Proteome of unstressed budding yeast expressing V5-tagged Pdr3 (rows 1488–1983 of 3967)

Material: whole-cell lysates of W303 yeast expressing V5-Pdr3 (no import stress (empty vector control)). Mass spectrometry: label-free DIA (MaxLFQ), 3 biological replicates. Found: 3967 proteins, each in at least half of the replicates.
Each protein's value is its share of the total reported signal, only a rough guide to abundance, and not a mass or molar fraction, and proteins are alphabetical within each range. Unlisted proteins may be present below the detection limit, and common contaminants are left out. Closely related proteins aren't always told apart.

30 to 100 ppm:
AAC1 (ADP,ATP carrier protein 1) [P04710]; ABP140 (tRNA(Thr) (cytosine(32)-N(3))-methyltransferase) [Q08641]; ABZ2 (Aminodeoxychorismate lyase) [Q03266]; ADD66 (Proteasome assembly chaperone 2) [P36040]; ADE17 (Bifunctional purine biosynthesis protein ADE17) [P38009]; ADH5 (Alcohol dehydrogenase 5) [P38113]; ADI1 (Acireductone dioxygenase) [Q03677]; ADY2 (Accumulation of dyads protein 2) [P25613]; AFG1 (Protein AFG1) [P32317]; AFG2 (ATPase family gene 2 protein) [P32794]; AFG3 (Mitochondrial inner membrane m-AAA protease component YTA10) [P39925]; AGE2 (ADP-ribosylation factor GTPase-activating protein effector protein 2) [P40529]; AIM19 (Altered inheritance of mitochondria protein 19, mitochondrial) [P40502]; AIM36 (Altered inheritance of mitochondria protein 36, mitochondrial) [Q03798]; ALB1 (Ribosome biogenesis protein ALB1) [P47019]; AMD1 (AMP deaminase) [P15274]; APS3 (AP-3 complex subunit sigma) [P47064]; ARF3 (ADP-ribosylation factor 3) [P40994]; ARH1 (Probable NADPH:adrenodoxin oxidoreductase, mitochondrial) [P48360].
ARP8 (Actin-like protein ARP8) [Q12386]; ARP9 (Actin-like protein ARP9) [Q05123]; ATG18 (Autophagy-related protein 18) [P43601]; ATG20 (Autophagy-related protein 20) [Q07528]; ATG27 (Autophagy-related protein 27) [P46989]; ATG33 (Autophagy-related protein 33) [Q06485]; ATP25 (ATPase synthesis protein 25, mitochondrial) [Q03153]; BCH1 (Protein BCH1) [Q05029]; BCP1 (Protein BCP1) [Q06338]; BCS1 (Mitochondrial chaperone BCS1) [P32839]; BEM1 (Bud emergence protein 1) [P29366]; BEM2 (GTPase-activating protein BEM2/IPL2) [P39960]; BET1 (Protein transport protein BET1) [P22804]; BET3 (Trafficking protein particle complex subunit BET3) [P36149]; BLM10 (Proteasome activator BLM10) [P43583]; BMS1 (Ribosome biogenesis protein BMS1) [Q08965]; BNA3 (Probable kynurenine--oxoglutarate transaminase BNA3) [P47039]; BPL1 (Biotin--protein ligase) [P48445]; BRE1 (E3 ubiquitin-protein ligase BRE1) [Q07457].
BRO1 (Vacuolar-sorting protein BRO1) [P48582]; BUG1 (Binder of USO1 and GRH1 protein 1) [Q12191]; CAB4 (Phosphopantetheine adenylyltransferase) [P53332]; CAF16 (CCR4-associated factor 16) [P43569]; CBF5 (H/ACA ribonucleoprotein complex subunit CBF5) [P33322]; CBK1 (Serine/threonine-protein kinase CBK1) [P53894]; CBP6 (Cytochrome B pre-mRNA-processing protein 6) [P07253]; CCA1 (CCA tRNA nucleotidyltransferase, mitochondrial) [P21269]; CDC21 (Thymidylate synthase) [P06785]; CDC31 (Cell division control protein 31) [P06704]; CDC39 (General negative regulator of transcription subunit 1) [P25655]; CDC53 (Cell division control protein 53) [Q12018]; CDC55 (Protein phosphatase PP2A regulatory subunit B) [Q00362]; CDC73 (Cell division control protein 73) [Q06697]; CEG1 (mRNA-capping enzyme subunit alpha) [Q01159]; CGI121 (EKC/KEOPS complex subunit CGI121) [Q03705]; CHS5 (Chitin biosynthesis protein CHS5) [Q12114]; CKA1 (Casein kinase II subunit alpha) [P15790]; CKB1 (Casein kinase II subunit beta) [P43639].
CKB2 (Casein kinase II subunit beta') [P38930]; CMC2 (COX assembly mitochondrial protein 2) [Q3E7A4]; CMK1 (Calcium/calmodulin-dependent protein kinase I) [P27466]; CMK2 (Calcium/calmodulin-dependent protein kinase II) [P22517]; CNA1 (Serine/threonine-protein phosphatase 2B catalytic subunit A1) [P23287]; CNS1 (Hsp70/Hsp90 co-chaperone CNS1) [P33313]; COA1 (Cytochrome c oxidase assembly factor 1) [P40452]; COG6 (Conserved oligomeric Golgi complex subunit 6) [P53959]; COQ1 (Hexaprenyl pyrophosphate synthase, mitochondrial) [P18900]; COQ2 (4-hydroxybenzoate polyprenyltransferase, mitochondrial) [P32378]; COQ6 (Ubiquinone biosynthesis monooxygenase COQ6, mitochondrial) [P53318]; CPR7 (Peptidyl-prolyl cis-trans isomerase CYP7) [P47103]; CRG1 (Probable S-adenosylmethionine-dependent methyltransferase CRG1) [P38892]; CSL4 (Exosome complex component CSL4) [P53859]; CTR9 (RNA polymerase-associated protein CTR9) [P89105]; CWH41 (Mannosyl-oligosaccharide glucosidase) [P53008]; CWH43 (Protein CWH43) [P25618]; CYC7 (Cytochrome c isoform 2) [P00045]; DBF2 (Cell cycle protein kinase DBF2) [P22204].
DBP6 (ATP-dependent RNA helicase DBP6) [P53734]; DDP1 (Diphosphoinositol polyphosphate phosphohydrolase DDP1) [Q99321]; DET1 (Broad-range acid phosphatase DET1) [Q99288]; DFM1 (DER1-like family member protein 1) [Q12743]; DID4 (DOA4-independent degradation protein 4) [P36108]; DIM1 (Dimethyladenosine transferase) [P41819]; DMA2 (E3 ubiquitin-protein ligase DMA2) [P53924]; DNF2 (Phospholipid-transporting ATPase DNF2) [Q12675]; DOT5 (Peroxiredoxin DOT5) [P40553]; DPH1 (2-(3-amino-3-carboxypropyl)histidine synthase subunit 1) [P40487]; DPH2 (2-(3-amino-3-carboxypropyl)histidine synthase subunit 2) [P32461]; DRS2 (Phospholipid-transporting ATPase DRS2) [P39524]; DSD1 (D-serine dehydratase) [P53095]; DST1 (Transcription elongation factor S-II) [P07273]; ECM14 (Inactive metallocarboxypeptidase ECM14) [P38836]; ECM29 (Proteasome component ECM29) [P38737]; EDC3 (Enhancer of mRNA-decapping protein 3) [P39998]; EFM1 (Protein-lysine N-methyltransferase EFM1) [P38732]; EGO2 (Protein EGO2) [Q3E830].
EMA19 (Efficient mitochondria targeting-associated protein 19) [Q12155]; EMC5 (ER membrane protein complex subunit 5) [P40540]; ENT2 (Epsin-2) [Q05785]; ENT5 (Epsin-5) [Q03769]; EPS1 (ER-retained PMA1-suppressing protein 1) [P40557]; ERG29 (Ergosterol biosynthesis protein 29) [P40207]; ERV1 (Mitochondrial FAD-linked sulfhydryl oxidase ERV1) [P27882]; ETT1 (Enhancer of translation termination 1) [Q08421]; EUG1 (Protein disulfide-isomerase EUG1) [P32474]; FAR8 (Factor arrest protein 8) [Q05040]; FBP26 (Fructose-2,6-bisphosphatase) [P32604]; FET5 (Iron transport multicopper oxidase FET5) [P43561]; FIP1 (Pre-mRNA polyadenylation factor FIP1) [P45976]; FMC1 (ATP synthase assembly factor FMC1, mitochondrial) [P40491]; FMP25 (Protein FMP25, mitochondrial) [Q08023]; FMP27 (Protein FMP27, mitochondrial) [Q06179]; FMP45 (SUR7 family protein FMP45) [Q07651]; FPR2 (Peptidyl-prolyl cis-trans isomerase FPR2) [P32472]; FPR3 (Peptidyl-prolyl cis-trans isomerase) [P38911].
FPR4 (FK506-binding protein 4) [Q06205]; FSH2 (Family of serine hydrolases 2) [Q05015]; FSH3 (Family of serine hydrolases 3) [Q99369]; FUN12 (Eukaryotic translation initiation factor 5B) [P39730]; GAL11 (Mediator of RNA polymerase II transcription subunit 15) [P19659]; GAT1 (Transcriptional regulatory protein GAT1) [P43574]; GBP2 (Serine/arginine (SR)-type shuttling mRNA binding protein GBP2) [P25555]; GCD10 (tRNA (adenine(58)-N(1))-methyltransferase non-catalytic subunit TRM6) [P41814]; GCD14 (tRNA (adenine(58)-N(1))-methyltransferase catalytic subunit TRM61) [P46959]; GCD6 (Translation initiation factor eIF2B subunit epsilon) [P32501]; GCD7 (Translation initiation factor eIF2B subunit beta) [P32502]; GCN3 (Translation initiation factor eIF2B subunit alpha) [P14741]; GCV1 (Aminomethyltransferase, mitochondrial) [P48015]; GCV2 (Glycine dehydrogenase (decarboxylating), mitochondrial) [P49095]; GDB1 (Glycogen debranching enzyme) [Q06625]; GDH3 (NADP-specific glutamate dehydrogenase 2) [P39708]; GEA2 (ARF guanine-nucleotide exchange factor 2) [P39993]; GID8 (GID complex subunit 8) [P40208]; GIM4 (Prefoldin subunit 2) [P40005].
GON7 (EKC/KEOPS complex subunit GON7) [P46984]; GPA2 (Guanine nucleotide-binding protein alpha-2 subunit) [P10823]; GPI16 (GPI transamidase component GPI16) [P38875]; GRX7 (Monothiol glutaredoxin-7) [P38068]; GSY1 (Glycogen [starch] synthase isoform 1) [P23337]; GTB1 (Glucosidase 2 subunit beta) [Q04924]; GTR2 (GTP-binding protein GTR2) [P53290]; GYP5 (GTPase-activating protein GYP5) [Q12344]; GYP6 (GTPase-activating protein GYP6) [P32806]; GYP7 (GTPase-activating protein GYP7) [P48365]; HAP5 (Transcriptional activator HAP5) [Q02516]; HAS1 (ATP-dependent RNA helicase HAS1) [Q03532]; HAT1 (Histone acetyltransferase type B catalytic subunit) [Q12341]; HBS1 (Elongation factor 1 alpha-like protein) [P32769]; HHO1 (Histone H1) [P53551]; HIF1 (HAT1-interacting factor 1) [Q12373]; HIR1 (Protein HIR1) [P32479]; HIS6 (1-(5-phosphoribosyl)-5-[(5-phosphoribosylamino)methylideneamino] imidazole-4-carboxamide isomerase) [P40545]; HOC1 (Putative glycosyltransferase HOC1) [P47124].
HPA2 (Histone acetyltransferase HPA2) [Q06592]; HPA3 (D-amino-acid N-acetyltransferase HPA3) [P39979]; HRB1 (Serine/arginine (SR)-type shuttling mRNA binding protein HRB1) [P38922]; HRR25 (Casein kinase I homolog HRR25) [P29295]; HSE1 (Class E vacuolar protein-sorting machinery protein HSE1) [P38753]; HSF1 (Heat shock transcription factor) [P10961]; IDP3 (Isocitrate dehydrogenase [NADP]) [P53982]; IGD1 (Inhibitor of glycogen debranching 1) [P43598]; IGO2 (mRNA stability protein IGO2) [Q9P305]; IMD2 (Inosine-5'-monophosphate dehydrogenase 2) [P38697]; IML2 (Inclusion body clearance protein IML2) [P47031]; IMO32 (Probable alcohol acetyltransferase) [P53219]; INA17 (Inner membrane assembly complex subunit 17) [Q02888]; IRC15 (Increased recombination centers protein 15) [Q02733]; IRC22 (Increased recombination centers protein 22) [P40006]; IST2 (Increased sodium tolerance protein 2) [P38250]; ISU1 (Iron sulfur cluster assembly protein 1, mitochondrial) [Q03020]; ISW1 (ISWI chromatin-remodeling complex ATPase ISW1) [P38144]; IXR1 (Intrastrand cross-link recognition protein) [P33417].
KAP104 (Importin subunit beta-2) [P38217]; KAP120 (Importin beta-like protein KAP120) [Q02932]; KEI1 (Inositol phosphorylceramide synthase regulatory subunit KEI1) [Q06346]; KEX1 (Pheromone-processing carboxypeptidase KEX1) [P09620]; KRI1 (Protein KRI1) [P42846]; KTR3 (Probable mannosyltransferase KTR3) [P38130]; KTR4 (Probable mannosyltransferase KTR4) [P38131]; KXD1 (Biogenesis of lysosome-related organelles complex 1 subunit KXD1) [P53158]; LCB4 (Sphingoid long chain base kinase 4) [Q12246]; LEM3 (Phospholipid-transporting ATPase accessory subunit LEM3) [P42838]; LHS1 (Heat shock protein 70 homolog LHS1) [P36016]; LIP1 (Ceramide synthase subunit LIP1) [Q03579]; LIP5 (Lipoyl synthase, mitochondrial) [P32875]; LOC1 (60S ribosomal subunit assembly/export protein LOC1) [P43586]; LSB3 (LAS seventeen-binding protein 3) [P43603]; LSG1 (Large subunit GTPase 1) [P53145]; LSM2 (LSM complex subunit LSM2) [P38203]; LTP1 (Low molecular weight phosphotyrosine protein phosphatase) [P40347]; LTV1 (Protein LTV1) [P34078].
MAD2 (Mitotic spindle checkpoint component MAD2) [P40958]; MAK21 (Ribosome biogenesis protein MAK21) [Q12176]; MAP2 (Methionine aminopeptidase 2) [P38174]; MCA1 (Metacaspase-1) [Q08601]; MCM1 (Pheromone receptor transcription factor) [P11746]; MCM2 (DNA replication licensing factor MCM2) [P29469]; MCM4 (DNA replication licensing factor MCM4) [P30665]; MCT1 (Malonyl CoA-acyl carrier protein transacylase, mitochondrial) [Q12283]; MCY1 (Putative mitochondrial cysteine synthase) [P53206]; MDE1 (Methylthioribulose-1-phosphate dehydratase) [P47095]; MET5 (Sulfite reductase [NADPH] subunit beta) [P47169]; MHT1 (Homocysteine S-methyltransferase 1) [Q12525]; MLF3 (Protein MLF3) [P32047]; MMM1 (Maintenance of mitochondrial morphology protein 1) [P41800]; MNN10 (Probable alpha-1,6-mannosyltransferase MNN10) [P50108]; MNN11 (Probable alpha-1,6-mannosyltransferase MNN11) [P46985]; MOB1 (DBF2 kinase activator protein MOB1) [P40484]; MOG1 (Nuclear import protein MOG1) [P47123]; MRP21 (Small ribosomal subunit protein bS21m) [P38175].
MRPL1 (Large ribosomal subunit protein uL1m) [Q04599]; MRPL10 (Large ribosomal subunit protein uL15m) [P36520]; MRPL16 (Large ribosomal subunit protein uL16m) [P38064]; MRPL32 (Large ribosomal subunit protein bL32m) [P25348]; MRPL36 (Large ribosomal subunit protein bL31m) [P36531]; MRPL49 (Large ribosomal subunit protein bL21m) [P40858]; MRPL6 (Large ribosomal subunit protein uL6m) [P32904]; MRPS12 (Small ribosomal subunit protein uS12m) [P53732]; MRPS16 (Small ribosomal subunit protein bS16m) [Q02608]; MRPS8 (Small ribosomal subunit protein uS8m) [Q03799]; MSD1 (Aspartate--tRNA ligase, mitochondrial) [P15179]; MSM1 (Methionine--tRNA ligase, mitochondrial) [P22438]; MSP1 (Outer mitochondrial transmembrane helix translocase) [P28737]; MSS1 (tRNA modification GTPase MSS1, mitochondrial) [P32559]; MSY1 (Tyrosine--tRNA ligase, mitochondrial) [P48527]; MTO1 (Mitochondrial translation optimization protein 1) [P53070]; MXR2 (Peptide methionine sulfoxide reductase 2) [P25566]; NAB6 (RNA-binding protein NAB6) [Q03735]; NAS2 (Probable 26S proteasome regulatory subunit p27) [P40555].
NAT2 (Putative N-terminal acetyltransferase 2) [P37293]; NAT5 (N-alpha-acetyltransferase NAT5) [Q08689]; NBA1 (Protein NBA1) [Q08229]; NCB2 (Negative cofactor 2 complex subunit beta) [Q92317]; NDE2 (External NADH-ubiquinone oxidoreductase 2, mitochondrial) [Q07500]; NET1 (Nucleolar protein NET1) [P47035]; NHP10 (Non-histone protein 10) [Q03435]; NHP2 (H/ACA ribonucleoprotein complex subunit NHP2) [P32495]; NNR2 (ATP-dependent (S)-NAD(P)H-hydrate dehydratase) [P36059]; NOB1 (20S-pre-rRNA D-site endonuclease NOB1) [Q08444]; NOG2 (Nucleolar GTP-binding protein 2) [P53742]; NOP12 (Nucleolar protein 12) [Q08208]; NOP16 (Nucleolar protein 16) [P40007]; NOP7 (Pescadillo homolog) [P53261]; NPL4 (Nuclear protein localization protein 4) [P33755]; NPL6 (Chromatin structure-remodeling complex subunit RSC7) [P32832]; NPR1 (Nitrogen permease reactivator protein) [P22211]; NRP1 (Putative RNA-binding protein involved in heterochromatin assembly) [P32770]; NUC1 (Mitochondrial nuclease) [P08466].
NUG1 (Nuclear GTP-binding protein NUG1) [P40010]; NUP116 (Nucleoporin NUP116/NSP116) [Q02630]; NUP159 (Nucleoporin NUP159) [P40477]; NUP49 (Nucleoporin NUP49/NSP49) [Q02199]; NUP82 (Nucleoporin NUP82) [P40368]; NUP84 (Nucleoporin NUP84) [P52891]; NUS1 (Dehydrodolichyl diphosphate synthase complex subunit NUS1) [Q12063]; NYV1 (Vacuolar v-SNARE NYV1) [Q12255]; OSH2 (Oxysterol-binding protein homolog 2) [Q12451]; OSH6 (Oxysterol-binding protein homolog 6) [Q02201]; OSM1 (Fumarate reductase 2) [P21375]; OST5 (Dolichyl-diphosphooligosaccharide--protein glycosyltransferase subunit OST5) [Q92316]; OXP1 (5-oxoprolinase) [P28273]; PAM18 (Mitochondrial import inner membrane translocase subunit TIM14) [Q07914]; PAN6 (Pantoate--beta-alanine ligase) [P40459]; PAR32 (Protein PAR32) [Q12515]; PBA1 (Proteasome chaperone 1) [Q05778]; PBS2 (MAP kinase kinase PBS2) [P08018]; PDR3 (Transcription factor PDR3) [P33200].
PDS5 (Sister chromatid cohesion protein PDS5) [Q04264]; PEX3 (Peroxisomal biogenesis factor 3) [P28795]; PEX30 (Peroxisomal membrane protein PEX30) [Q06169]; PFD1 (Prefoldin subunit 1) [P46988]; PGA2 (Processing of GAS1 and ALP protein 2) [P53903]; PHO2 (Regulatory protein PHO2) [P07269]; PHO8 (Repressible alkaline phosphatase) [P11491]; PMC1 (Calcium-transporting ATPase 2) [P38929]; PMT6 (Dolichyl-phosphate-mannose--protein mannosyltransferase 6) [P42934]; POA1 (ADP-ribose 1''-phosphate phosphatase) [P38218]; POL12 (DNA polymerase alpha subunit B) [P38121]; POL31 (DNA polymerase delta small subunit) [P46957]; PPX1 (Polyphosphatase) [P38698]; PRD1 (Saccharolysin) [P25375]; PRE1 (Proteasome subunit beta type-4) [P22141]; PRM15 (Phosphoribomutase) [Q03262]; PRO1 (Glutamate 5-kinase) [P32264]; PRS4 (Ribose-phosphate pyrophosphokinase 4) [P38063]; PSP2 (Protein PSP2) [P50109].
PTC4 (Protein phosphatase 2C homolog 4) [P38089]; PTC7 (Protein phosphatase 2C homolog 7, mitochondrial) [P38797]; PUF6 (Pumilio homology domain family member 6) [Q04373]; PUS4 (tRNA pseudouridine synthase 4) [P48567]; PUS7 (Multisubstrate pseudouridine synthase 7) [Q08647]; PWP1 (Periodic tryptophan protein 1) [P21304]; PXP1 (2-hydroxyacyl-CoA lyase) [P39994]; RAD51 (DNA repair protein RAD51) [P25454]; RAS1 (Ras-like protein 1) [P01119]; RBG1 (Ribosome-interacting GTPase 1) [P39729]; RBG2 (Ribosome-interacting GTPase 2) [P53295]; RCL1 (rRNA processing protein RCL1) [Q08096]; RCN2 (Regulator of calcineurin 2) [Q12044]; REG1 (Resistance to glucose repression protein 1) [Q00816]; REH1 (Cytoplasmic 60S subunit biogenesis factor REH1) [Q06709]; REI1 (Cytoplasmic 60S subunit biogenesis factor REI1) [P38344]; REX2 (Oligoribonuclease, mitochondrial) [P54964]; RIM20 (pH-response regulator protein palA/RIM20) [Q12033]; RIO2 (Serine/threonine-protein kinase RIO2) [P40160].
ROT2 (Glucosidase 2 subunit alpha) [P38138]; RPB10 (DNA-directed RNA polymerases I, II, and III subunit RPABC5) [P22139]; RPC17 (DNA-directed RNA polymerase III subunit RPC9) [P47076]; RPC37 (DNA-directed RNA polymerase III subunit RPC5) [P36121]; RPC82 (DNA-directed RNA polymerase III subunit RPC3) [P32349]; RPD3 (Histone deacetylase RPD3) [P32561]; RPF2 (Ribosome biogenesis protein RPF2) [P36160]; RPO31 (DNA-directed RNA polymerase III subunit RPC1) [P04051]; RRB1 (Ribosome assembly protein RRB1) [Q04225]; RRP1 (Ribosomal RNA-processing protein 1) [P35178]; RRP42 (Exosome complex component RRP42) [Q12277]; RRP43 (Exosome complex component RRP43) [P25359]; RRP45 (Exosome complex component RRP45) [Q05636]; RRP46 (Exosome complex component RRP46) [P53256]; RRP6 (Exosome complex exonuclease RRP6) [Q12149]; RRS1 (Regulator of ribosome biosynthesis) [Q08746]; RSC6 (Chromatin structure-remodeling complex protein RSC6) [P25632]; RSC9 (Chromatin structure-remodeling complex subunit RSC9) [Q03124]; RSM26 (Small ribosomal subunit protein mS42) [P47141].
RSR1 (Ras-related protein RSR1) [P13856]; RTS1 (Serine/threonine-protein phosphatase 2A 56 kDa regulatory subunit delta isoform) [P38903]; RTT10 (tRNA (34-2'-O)-methyltransferase regulator RTT10) [Q08924]; RTT102 (Regulator of Ty1 transposition protein 102) [P53330]; RUB1 (NEDD8-like protein RUB1) [Q03919]; SAM35 (Sorting assembly machinery 35 kDa subunit) [P14693]; SAM37 (Sorting assembly machinery 37 kDa subunit) [P50110]; SAP30 (Transcriptional regulatory protein SAP30) [P38429]; SBH1 (Protein transport protein SBH1) [P52870]; SCH9 (Serine/threonine-protein kinase SCH9) [P11792]; SCW4 (Probable family 17 glucosidase SCW4) [P53334]; SDO1 (Ribosome maturation protein SDO1) [Q07953]; SEC16 (COPII coat assembly protein SEC16) [P48415]; SEC28 (Coatomer subunit epsilon) [P40509]; SEC65 (Signal recognition particle subunit SEC65) [P29478]; SEC72 (Translocation protein SEC72) [P39742]; SEC9 (Protein transport protein SEC9) [P40357]; SEH1 (Nucleoporin SEH1) [P53011]; SER2 (Phosphoserine phosphatase) [P42941].
SFH5 (Phosphatidylinositol transfer protein SFH5) [P47008]; SFP1 (Transcription factor SFP1) [P32432]; SGN1 (RNA-binding protein SGN1) [P40561]; SGT1 (Protein SGT1) [Q08446]; SHE9 (Sensitive to high expression protein 9, mitochondrial) [Q04172]; SHY1 (Cytochrome oxidase assembly protein SHY1) [P53266]; SIF2 (SIR4-interacting protein SIF2) [P38262]; SIL1 (Nucleotide exchange factor SIL1) [Q08199]; SIP18 (Protein SIP18) [P50263]; SIP2 (SNF1 protein kinase subunit beta-2) [P34164]; SIS2 (Phosphopantothenoylcysteine decarboxylase subunit SIS2) [P36024]; SKI8 (Antiviral protein SKI8) [Q02793]; SLA1 (Actin cytoskeleton-regulatory complex protein SLA1) [P32790]; SLA2 (Protein SLA2) [P33338]; SLM2 (Phosphatidylinositol 4,5-bisphosphate-binding protein SLM2) [P53955]; SLY1 (Protein SLY1) [P22213]; SMB1 (Small nuclear ribonucleoprotein-associated protein B) [P40018]; SMC3 (Structural maintenance of chromosomes protein 3) [P47037]; SMD3 (Small nuclear ribonucleoprotein Sm D3) [P43321].
SMF3 (Iron transporter SMF3) [Q12078]; SMM1 (tRNA-dihydrouridine(20) synthase [NAD(P)+]) [P53720]; SMY1 (Kinesin-related protein SMY1) [P32364]; SMY2 (Protein SMY2) [P32909]; SNL1 (HSP70 co-chaperone SNL1) [P40548]; SNX4 (Sorting nexin-4) [P47057]; SOP4 (Protein SOP4) [P39543]; SPC2 (Signal peptidase complex subunit 2) [Q04969]; SPE2 (S-adenosylmethionine decarboxylase proenzyme) [P21182]; SPE4 (Spermine synthase SPE4) [Q12455]; SPN1 (Transcription factor SPN1) [Q06505]; SPT5 (Transcription elongation factor SPT5) [P27692]; SPT7 (SAGA complex subunit SPT7) [P35177]; SPT8 (SAGA complex subunit SPT8) [P38915]; SRB2 (Mediator of RNA polymerase II transcription subunit 20) [P34162]; SSH1 (Sec sixty-one protein homolog) [P38353]; SSL2 (General transcription and DNA repair factor IIH helicase/translocase subunit XPB/SSL2) [Q00578]; SWA2 (Auxilin-like clathrin uncoating factor SWA2) [Q06677]; SWH1 (Oxysterol-binding protein homolog 1) [P35845].
SWI6 (Regulatory protein SWI6) [P09959]; SWS2 (Small ribosomal subunit protein uS13m) [P53937]; TAF5 (SAGA complex/transcription factor TFIID complex subunit TAF5) [P38129]; TAF6 (SAGA complex/transcription factor TFIID complex subunit TAF6) [P53040]; TAH18 (NADPH-dependent diflavin oxidoreductase 1) [Q12181]; TAM41 (Phosphatidate cytidylyltransferase, mitochondrial) [P53230]; TAN1 (tRNA acetyltransferase TAN1) [P53072]; TAO3 (Cell morphogenesis protein PAG1) [P40468]; TCB1 (Tricalbin-1) [Q12466]; TCD2 (tRNA threonylcarbamoyladenosine dehydratase 2) [P36101]; TFB2 (General transcription and DNA repair factor IIH subunit TFB2) [Q02939]; THI20 (Hydroxymethylpyrimidine/phosphomethylpyrimidine kinase THI20) [Q08224]; TIM22 (Mitochondrial import inner membrane translocase subunit TIM22) [Q12328]; TIM8 (Mitochondrial import inner membrane translocase subunit TIM8) [P57744]; TIP41 (Type 2A phosphatase activator TIP41) [Q12199]; TMA108 (Protein TMA108) [P40462]; TMA16 (Translation machinery-associated protein 16) [Q08687]; TMA46 (Translation machinery-associated protein 46) [Q12000]; TMN3 (Transmembrane 9 superfamily member 3) [P40071].
TOA2 (Transcription initiation factor IIA subunit 2) [P32774]; TPK1 (cAMP-dependent protein kinase type 1) [P06244]; TPO3 (Polyamine transporter 3) [Q06451]; TRL1 (tRNA ligase) [P09880]; TRM5 (tRNA (guanine(37)-N(1))-methyltransferase) [P38793]; TRM7 (tRNA (cytidine(32)/guanosine(34)-2'-O)-methyltransferase) [P38238]; TRM82 (tRNA (guanine-N(7)-)-methyltransferase non-catalytic subunit TRM82) [Q03774]; TRM9 (tRNA (carboxymethyluridine(34)-5-O)-methyltransferase) [P49957]; TRS120 (Trafficking protein particle complex II-specific subunit 120) [Q04183]; TRS31 (Trafficking protein particle complex subunit 31) [Q03337]; TSC10 (3-ketodihydrosphingosine reductase TSC10) [P38342]; TSR1 (Ribosome biogenesis protein TSR1) [Q07381]; TSR2 (Pre-rRNA-processing protein TSR2) [Q06672]; TY1B-MR1 (Transposon Ty1-MR1 Gag-Pol polyprotein) [Q04214]; TYR1 (Prephenate dehydrogenase [NADP(+)]) [P20049]; TYW3 (tRNA wybutosine-synthesizing protein 3) [P53177]; UBA2 (Ubiquitin-activating enzyme E1-like) [P52488]; UBC9 (SUMO-conjugating enzyme UBC9) [P50623]; UBP15 (Ubiquitin carboxyl-terminal hydrolase 15) [P50101].
UBP3 (Ubiquitin carboxyl-terminal hydrolase 3) [Q01477]; UBX4 (UBX domain-containing protein 4) [P54730]; UFD1 (Ubiquitin fusion degradation protein 1) [P53044]; UFD2 (E4 ubiquitin-protein ligase UFD2) [P54860]; UGO1 (Mitochondrial fusion and transport protein UGO1) [Q03327]; UIP4 (ULP1-interacting protein 4) [Q08926]; UME1 (Transcriptional regulatory protein UME1) [Q03010]; URA10 (Orotate phosphoribosyltransferase 2) [P30402]; URH1 (Uridine nucleosidase) [Q04179]; UTP10 (U3 small nucleolar RNA-associated protein 10) [P42945]; UTP20 (U3 small nucleolar RNA-associated protein 20) [P35194]; UTP5 (U3 small nucleolar RNA-associated protein 5) [Q04177]; UTP8 (U3 small nucleolar RNA-associated protein 8) [P53276]; UTP9 (U3 small nucleolar RNA-associated protein 9) [P38882]; VAC14 (Vacuole morphology and inheritance protein 14) [Q06708]; VAN1 (Mannan polymerase I complex VAN1 subunit) [P23642]; VBA4 (Vacuolar basic amino acid transporter 4) [Q04602]; VCX1 (Vacuolar calcium ion transporter) [Q99385]; VHS2 (Protein VHS2) [P40463].
VIP1 (Inositol hexakisphosphate and diphosphoinositol-pentakisphosphate kinase) [Q06685]; VMA7 (V-type proton ATPase subunit F) [P39111]; VOA1 (V0 assembly protein 1) [P53262]; VPS21 (Vacuolar protein sorting-associated protein 21) [P36017]; VPS35 (Vacuolar protein sorting-associated protein 35) [P34110]; VPS75 (Vacuolar protein sorting-associated protein 75) [P53853]; VRP1 (Verprolin) [P37370]; VTC2 (Vacuolar transporter chaperone complex subunit 2) [P43585]; VTC3 (Vacuolar transporter chaperone 3 complex subunit 3) [Q02725]; WHI3 (Protein WHI3) [P34761]; XKS1 (Xylulose kinase) [P42826]; YAK1 (Dual specificity protein kinase YAK1) [P14680]; YAP1801 (Clathrin coat assembly protein AP180A) [P38856]; YBL029C-A (UPF0768 protein YBL029C-A) [Q3E756]; YBL036C (Pyridoxal phosphate homeostasis protein) [P38197]; YCF1 (Metal resistance protein YCF1) [P39109]; YCG1 (Condensin complex subunit 3) [Q06680]; YCK1 (Casein kinase I homolog 1) [P23291]; YCK3 (Casein kinase I homolog 3) [P39962].
YDR061W (Uncharacterized ABC transporter ATP-binding protein YDR061W) [Q12298]; YER079W (Uncharacterized protein YER079W) [P40052]; YFR016C (Uncharacterized protein YFR016C) [P43597]; YGK1 (5'-deoxynucleotidase YGK1) [P53144]; YGR026W (Uncharacterized membrane protein YGR026W) [P53217]; YGR111W (Uncharacterized protein YGR111W) [P53265]; YGR210C (Uncharacterized GTP-binding protein YGR210C) [P42942]; YGR250C (Uncharacterized RNA-binding protein YGR250C) [P53316]; YGR266W (Uncharacterized protein YGR266W) [P53326]; YIF1 (Protein transport protein YIF1) [P53845]; YIL108W (Putative zinc metalloproteinase YIL108W) [P40483]; YIM1 (Protein YIM1) [P28625]; YJL068C (S-formylglutathione hydrolase) [P40363]; YJR096W (Uncharacterized oxidoreductase YJR096W) [P47137]; YJR142W (Uncharacterized protein YJR142W) [P47173]; YKL063C (Uncharacterized protein YKL063C) [P35725]; YKL069W (Free methionine-R-sulfoxide reductase) [P36088]; YKL100C (Probable intramembrane protease YKL100C) [P34248]; YKR070W (Mitochondrial hydrolase YKR070W) [P36151].
YLR345W (Putative 6-phosphofructo-2-kinase/fructose-2,6-bisphosphatase YLR345W) [Q06137]; YMC1 (Mitochondrial glycine transporter YMC1) [P32331]; YMR090W (UPF0659 protein YMR090W) [Q04304]; YMR130W (Uncharacterized protein YMR130W) [Q04223]; YMR178W (Uncharacterized protein YMR178W) [Q03219]; YMR295C (Uncharacterized protein YMR295C) [Q03559]; YNL115C (Uncharacterized vacuolar membrane protein YNL115C) [P53925]; YNL195C (Uncharacterized protein YNL195C) [P40168]; YOR1 (Oligomycin resistance ATP-dependent permease YOR1) [P53049]; YOR131C (Uncharacterized hydrolase YOR131C) [Q12486]; YOR283W (Broad-specificity phosphatase YOR283W) [Q12040]; YOR289W (Uncharacterized protein YOR289W) [Q12012]; YPD1 (Phosphorelay intermediate protein YPD1) [Q07688]; YPI1 (Type 1 phosphatases regulator YPI1) [P43587]; YPL067C (Uncharacterized protein YPL067C) [Q02754]; YPQ1 (Vacuolar lysine transporter YPQ1) [Q12010]; YPR098C (Uncharacterized mitochondrial outer membrane protein YPR098C) [Q06089]; YPR114W (Uncharacterized TLC domain-containing protein YPR114W) [Q06107]; YPT10 (GTP-binding protein YPT10) [P38146].
YRB2 (Ran-specific GTPase-activating protein 2) [P40517]; YSC84 (Protein YSC84) [P32793].